## T22K18.16 – AT3g10020/T22K18_16, Arabidopsis thaliana

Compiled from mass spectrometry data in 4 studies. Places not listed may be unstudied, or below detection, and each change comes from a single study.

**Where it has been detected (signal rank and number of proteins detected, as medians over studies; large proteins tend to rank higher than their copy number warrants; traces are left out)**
seed [rank 2000 of 7800 (1 study)]
whole plant [rank 3400 of 10000 (1 study)]

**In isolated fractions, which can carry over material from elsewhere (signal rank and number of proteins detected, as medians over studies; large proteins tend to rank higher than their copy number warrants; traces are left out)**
seed, monosomes [rank 300 of 6300 (1 study)]
seed, polysomes [rank 300 of 5300 (1 study)]

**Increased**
seeds of Arabidopsis thaliana accession Cvi-0 vs seeds of Arabidopsis thaliana accession Col-0 | Cvi-0 vs Col-0, imbibed seeds, monosomal fraction | 16x (n=3)
seeds of Arabidopsis thaliana accession Cvi-0 vs seeds of Arabidopsis thaliana accession Col-0 | Cvi-0 vs Col-0, imbibed seeds, polysomal fraction | 20x (n=3)
wild-type Arabidopsis thaliana seedlings | heat acclimation (37 °C, 4.5 h) vs control 22 °C, wild type | 2.5x (n=3)

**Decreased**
seeds of Arabidopsis thaliana accession Col-0 | imbibed (48 h) vs after-ripened seeds, monosomal fraction | 10x (n=3)
seeds of Arabidopsis thaliana accession Col-0 | imbibed (48 h) vs freshly harvested seeds, polysomal fraction | 41x (n=3)